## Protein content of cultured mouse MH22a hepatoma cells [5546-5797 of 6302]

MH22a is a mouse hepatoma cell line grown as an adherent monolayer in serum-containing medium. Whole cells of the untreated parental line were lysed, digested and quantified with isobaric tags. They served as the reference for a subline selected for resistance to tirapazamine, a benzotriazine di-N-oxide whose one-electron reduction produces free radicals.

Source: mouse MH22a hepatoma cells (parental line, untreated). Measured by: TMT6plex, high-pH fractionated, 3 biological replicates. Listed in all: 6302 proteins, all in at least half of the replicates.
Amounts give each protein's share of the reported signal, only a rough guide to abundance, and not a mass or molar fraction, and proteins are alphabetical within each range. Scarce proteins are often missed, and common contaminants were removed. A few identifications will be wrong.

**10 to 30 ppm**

| Gene | Description |
| --- | --- |
| A430005L14Rik | Protein A430005L14Rik |
| Abhd6 | Monoacylglycerol lipase ABHD6 |
| Acd | Adrenocortical dysplasia protein |
| Adgra3 | Adhesion G protein-coupled receptor A3 |
| Airim | AFG2-interacting ribosome maturation factor |
| Alkbh2 | DNA oxidative demethylase ALKBH2 |
| Alpl | Alkaline phosphatase, tissue-nonspecific isozyme |
| Amotl2 | Angiomotin-like protein 2 |
| Ankrd13a | Ankyrin repeat domain-containing protein 13A |
| Ankrd52 | Serine/threonine-protein phosphatase 6 regulatory ankyrin repeat subunit C |
| Ap1g2 | AP-1 complex subunit gamma-like 2 |
| Ap1s2 | AP-1 complex subunit sigma-2 |
| Ap5z1 | AP-5 complex subunit zeta-1 |
| Apba3 | Amyloid-beta A4 precursor protein-binding family A member 3 |
| Apip | Methylthioribulose-1-phosphate dehydratase |
| Asb6 | Ankyrin repeat and SOCS box protein 6 |
| Atg101 | Autophagy-related protein 101 |
| Atn1 | Atrophin-1 |
| Atxn3 | Ataxin 3 |
| AU019823 | Protein AU019823 |
| Aven | Cell death regulator Aven |
| Bach1 | Transcription regulator protein BACH1 |
| Bahd1 | Bromo adjacent homology domain-containing 1 protein |
| Bard1 | BRCA1-associated RING domain protein 1 |
| Borcs8 | Protein Borcs8 |
| Brap | BRCA1-associated protein |
| Brwd3 | Bromodomain and WD repeat-containing protein 3 |
| C1galt1c1 | C1GALT1-specific chaperone 1 |
| Capn15 | Calpain-15 |
| Ccdc71l | Protein Ccdc71l |
| Cd274 | CD274 antigen |
| Cd81 | CD81 antigen |
| Cdan1 | Codanin-1 |
| Cdca2 | Cell division cycle-associated protein 2 |
| Cdkn1b | Cyclin-dependent kinase inhibitor 1B |
| Cds2 | Phosphatidate cytidylyltransferase 2 |
| Cenpc | Centromere protein C |
| Cenph | Centromere protein H |
| Cenpu | Centromere protein U |
| Cep162 | Centrosomal protein of 162 kDa |
| Cep350 | Centrosome-associated protein 350 |
| Cep44 | Centrosomal protein of 44 kDa |
| Cep57 | Centrosomal protein of 57 kDa |
| Cgref1 | Cell growth regulator with EF hand domain protein 1 |
| Cmtr2 | Cap-specific mRNA (nucleoside-2'-O-)-methyltransferase 2 |
| Cnot6 | CCR4-NOT transcription complex subunit 6 |
| Coa7 | Cytochrome c oxidase assembly factor 7 |
| Cpped1 | Serine/threonine-protein phosphatase CPPED1 |
| Cst12 | Cystatin |
| Ctif | CBP80/20-dependent translation initiation factor |
| Ctnnal1 | Alpha-catulin |
| Cuedc2 | CUE domain-containing protein 2 |
| Cyp1a1 | Cytochrome P450 1A1 |
| Dctn5 | Dynactin subunit 5 |
| Ddb2 | DNA damage-binding protein 2 |
| Ddr2 | Discoidin domain-containing receptor 2 |
| Ddx11 | ATP-dependent DNA helicase DDX11 |
| Dennd11 | DENN domain-containing protein 11 |
| Dennd5b | DENN domain-containing protein 5B |
| Dhx32 | DEAH (Asp-Glu-Ala-His) box polypeptide 32, isoform CRA_b |
| Dhx34 | Probable ATP-dependent RNA helicase DHX34 |
| Dnaaf2 | Protein kintoun |
| Dnah5 | Dynein axonemal heavy chain 5 |
| Dnaja3 | DnaJ homolog subfamily A member 3, mitochondrial |
| Dtnb | Dystrobrevin |
| Eci2 | Enoyl-CoA delta isomerase 2, mitochondrial |
| Eif4ebp1 | Eukaryotic translation initiation factor 4E-binding protein 1 |
| Eif4ebp2 | Eukaryotic translation initiation factor 4E-binding protein 2 |
| Elfn2 | Protein phosphatase 1 regulatory subunit 29 |
| Ercc1 | DNA excision repair protein ERCC-1 |
| Esco2 | N-acetyltransferase ESCO2 |
| Exosc1 | Exosome complex component CSL4 |
| Exosc4 | Exosome complex component RRP41 |
| Faah | Fatty-acid amide hydrolase 1 |
| Fahd1 | Oxaloacetate tautomerase FAHD1, mitochondrial |
| Fam102b | Protein FAM102B |
| Fam107b | Protein FAM107B |
| Fam111a | Serine protease FAM111A |
| Fam135a | Protein FAM135A |
| Fam193b | Protein FAM193B |
| Fam45a | Protein FAM45A |
| Fanca | Fanconi anemia group A protein homolog |
| Foxo3 | Forkhead box protein O3 |
| Foxp4 | Forkhead box protein P4 |
| Fsaf1 | 40S small subunit processome assembly factor 1 |
| Fth1 | Ferritin heavy chain |
| Ftsj1 | Protein Ftsj1 |
| Gcnt2 | Glucosaminyl (N-acetyl) transferase 2, I-branching enzyme |
| Gfer | FAD-linked sulfhydryl oxidase ALR |
| Gga3 | ADP-ribosylation factor-binding protein GGA3 |
| Glce | D-glucuronyl C5-epimerase |
| Gm20696 | Protein Gm20696 |
| Gna12 | Guanine nucleotide-binding protein subunit alpha-12 |
| Gnptab | N-acetylglucosamine-1-phosphotransferase subunits alpha/beta |
| Gpc1 | Glypican 1, isoform CRA_c |
| Grk5 | Protein-serine/threonine kinase |
| Gse1 | Genetic suppressor element 1 |
| Gtf2h1 | General transcription factor IIH subunit 1 |
| Gtf2h2 | General transcription factor II H, polypeptide 2, isoform CRA_a |
| Hdac4 | Histone deacetylase 4 |
| Herc6 | E3 ISG15--protein ligase Herc6 |
| Hivep1 | Zinc finger protein 40 |
| Hmgxb3 | Protein Hmgxb3 |
| Hps3 | BLOC-2 complex member HPS3 |
| Hscb | Iron-sulfur cluster co-chaperone protein HscB, mitochondrial |
| Hus1 | Checkpoint protein HUS1 |
| Ifi35 | Interferon-induced 35 kDa protein homolog |
| Ift122 | Intraflagellar transport protein 122 homolog |
| Irf6 | Interferon regulatory factor 6 |
| Jmjd6 | Bifunctional arginine demethylase and lysyl-hydroxylase JMJD6 |
| Kansl2 | KAT8 regulatory NSL complex subunit 2 |
| Kdm5c | Lysine-specific demethylase 5C |
| Kif18b | Kinesin-like protein KIF18B |
| Klhl2 | Kelch-like protein 2 |
| Klhl26 | Kelch-like protein 26 |
| Kmt5a | N-lysine methyltransferase KMT5A |
| Kmt5c | Histone-lysine N-methyltransferase KMT5C |
| Lcmt2 | tRNA wybutosine-synthesizing protein 4 |
| Lrrc41 | Leucine-rich repeat-containing protein 41 |
| Lzts2 | Leucine zipper putative tumor suppressor 2 |
| Manbal | Protein MANBAL |
| Manea | Glycoprotein endo-alpha-1,2-mannosidase |
| Map3k3 | Mitogen-activated protein kinase kinase kinase 3 |
| Mast3 | Microtubule-associated serine/threonine-protein kinase 3 |
| Max | Protein max |
| Mettl1 | tRNA (guanine-N(7)-)-methyltransferase |
| Mindy2 | Ubiquitin carboxyl-terminal hydrolase MINDY-2 |
| Mis18a | Protein Mis18-alpha |
| Mmtag2 | Multiple myeloma tumor-associated protein 2 homolog |
| Mocs1 | Molybdenum cofactor biosynthesis protein 1 |
| Morf4l1 | Mortality factor 4-like protein 1 |
| Mrps15 | Small ribosomal subunit protein uS15m |
| Mrps23 | 28S ribosomal protein S23, mitochondrial |
| Mrvi1 | MRV integration site 1, isoform CRA_b |
| Msrb3 | Methionine sulfoxide reductase B3 |
| Mttp | Microsomal triglyceride transfer protein large subunit |
| Mycbp | c-Myc-binding protein |
| Naaa | N-acylethanolamine-hydrolyzing acid amidase |
| Nfatc1 | Nuclear factor of activated T-cells c1 isoform IA-IXL |
| Nkd1 | Protein naked cuticle homolog 1 |
| Nlrp4f | NACHT, LRR and PYD domains-containing protein 4F |
| Nme3 | Nucleoside diphosphate kinase 3 |
| Nrp2 | Neuropilin-2 |
| Oxsm | 3-oxoacyl-[acyl-carrier-protein] synthase, mitochondrial |
| Pafah2 | Platelet-activating factor acetylhydrolase 2, cytoplasmic |
| Pank3 | Pantothenate kinase 3 |
| Parp4 | Protein mono-ADP-ribosyltransferase PARP4 |
| Patl1 | Protein PAT1 homolog 1 |
| Pbxip1 | Pre-B-cell leukemia transcription factor-interacting protein 1 |
| Pcbd2 | Pterin-4-alpha-carbinolamine dehydratase 2 |
| Pde4dip | Myomegalin |
| Pex2 | Peroxisomal membrane protein 3 |
| Phf12 | PHD finger protein 12 |
| Phldb3 | Protein Phldb3 |
| Phlpp1 | PH domain leucine-rich repeat-containing protein phosphatase 1 |
| Pigg | Protein Pigg |
| Pigk | GPI-anchor transamidase |
| Pip4p2 | Type 2 phosphatidylinositol 4,5-bisphosphate 4-phosphatase |
| Pip5k1c | Phosphatidylinositol 4-phosphate 5-kinase type-1 gamma |
| Pld3 | 5'-3' exonuclease PLD3 |
| Polr1d | DNA-directed RNA polymerases I and III subunit RPAC2 |
| Polr2m | DNA-directed RNA polymerase II subunit GRINL1A |
| Pop4 | Ribonuclease P protein subunit p29 |
| Ppm1d | Protein phosphatase 1D |
| Prkcz | Protein kinase C zeta type |
| Prr12 | Proline-rich protein 12 |
| Ptrhd1 | Putative peptidyl-tRNA hydrolase PTRHD1 |
| Pycr1 | Pyrroline-5-carboxylate reductase |
| Q3TEI4 | Uncharacterized protein C15orf39 homolog |
| Q5EBG8 | Uncharacterized protein C1orf50 homolog |
| Q8C3W1 | Uncharacterized protein C1orf198 homolog |
| R3hcc1 | R3H and coiled-coil domain-containing protein 1 |
| Ralgapa1 | Ral GTPase-activating protein subunit alpha-1 |
| Rcor2 | REST corepressor 2 |
| Reep4 | Receptor expression-enhancing protein 4 |
| Resf1 | Protein 2810474O19Rik |
| Rhbdf1 | Inactive rhomboid protein 1 |
| Rmi1 | RecQ-mediated genome instability protein 1 |
| Rnf113a2 | Protein Rnf113a2 |
| Rnf126 | E3 ubiquitin-protein ligase RNF126 |
| Rnf216 | E3 ubiquitin-protein ligase RNF216 |
| Rnf7 | RING-box protein 2 |
| Rtel1 | Regulator of telomere elongation helicase 1 |
| Runx1 | Runt related transcription factor 1, isoform CRA_c |
| Samd4b | Protein Smaug homolog 2 |
| Scap | Sterol regulatory element-binding protein cleavage-activating protein |
| Sdc4 | Syndecan-4 |
| Senp1 | Sentrin-specific protease 1 |
| Serf2 | Small EDRK-rich factor 2 |
| Sf3b5 | Splicing factor 3B subunit 5 |
| Sgf29 | SAGA-associated factor 29 |
| Sgsm3 | Small G protein-signaling modulator 3 |
| Sh3bgrl2 | SH3 domain-binding glutamic acid-rich-like protein 2 |
| Sharpin | Sharpin |
| Shfl | Shiftless antiviral inhibitor of ribosomal frameshifting protein homolog |
| Shpk | Sedoheptulokinase |
| Simc1 | SUMO-interacting motif-containing protein 1 |
| Slc35a1 | CMP-sialic acid transporter |
| Slc7a5 | Large neutral amino acids transporter small subunit 1 |
| Slc9a3r2 | Na(+)/H(+) exchange regulatory cofactor NHE-RF |
| Slf2 | SMC5-SMC6 complex localization factor protein 2 |
| Slx9 | Ribosome biogenesis protein SLX9 homolog |
| Smim7 | Small integral membrane protein 7 |
| Smug1 | Single-strand selective monofunctional uracil DNA glycosylase |
| Smyd4 | Protein-lysine N-methyltransferase SMYD4 |
| Snx33 | Sorting nexin-33 |
| Snx7 | Sorting nexin-7 |
| Sowahc | Ankyrin repeat domain-containing protein SOWAHC |
| Sphk2 | Sphingosine kinase 2 |
| Ssbp3 | Single-stranded DNA-binding protein 3 |
| Ssh2 | Protein phosphatase Slingshot homolog 2 |
| Stard3 | START domain containing 3, isoform CRA_c |
| Syngr2 | Synaptogyrin 2, isoform CRA_c |
| Tbx1 | T-box 1 |
| Tdg | G/T mismatch-specific thymine DNA glycosylase |
| Terf2ip | Telomeric repeat-binding factor 2-interacting protein 1 |
| Tfe3 | Transcription factor E3 |
| Tmc8 | Transmembrane channel-like protein 8 |
| Tmed1 | Transmembrane emp24 domain-containing protein 1 |
| Tmem165 | Putative divalent cation/proton antiporter TMEM165 |
| Tmem237 | Transmembrane protein 237 |
| Tmem263 | Transmembrane protein 263 |
| Tmppe | Protein Tmppe |
| Tmx2 | Thioredoxin-related transmembrane protein 2 |
| Tnks | Poly [ADP-ribose] polymerase tankyrase-1 |
| Tor2a | Prosalusin |
| Tradd | TNFRSF1A-associated via death domain |
| Trmt61a | tRNA (adenine(58)-N(1))-methyltransferase catalytic subunit TRMT61A |
| Troap | Tastin |
| Tspan14 | Tetraspanin-14 |
| Tsr2 | Pre-rRNA-processing protein TSR2 homolog |
| Tti2 | TELO2-interacting protein 2 |
| Ubac2 | Ubiquitin-associated domain-containing protein 2 |
| Ube2s | MCG20927, isoform CRA_b |
| Ugdh | UDP-glucose 6-dehydrogenase |
| Usp12 | Ubiquitin carboxyl-terminal hydrolase 12 |
| Vnn1 | Pantetheinase |
| Vrk2 | Serine/threonine-protein kinase VRK2 |
| Washc3 | WASH complex subunit 3 |
| Xpnpep2 | Xaa-Pro aminopeptidase 2 |
| Zbtb41 | Zinc finger and BTB domain-containing protein 41 |
| Zc3h3 | Zinc finger CCCH domain-containing protein 3 |
| Zcchc2 | Zinc finger CCHC domain-containing protein 2 |
| Zfp292 | Zinc finger protein 292 |
| Zfp62 | Zinc finger protein 62 |
| Zfp777 | Protein Zfp777 |
| Zfyve16 | Zinc finger FYVE domain-containing protein 16 |
| Zkscan3 | Zinc finger protein with KRAB and SCAN domains 3 |
| Znf280d | Zinc finger protein 280D |
| Znf568 | Zinc finger protein 568 |
| Znf668 | Zinc finger protein 668 |
| Zzz3 | ZZ-type zinc finger-containing protein 3 |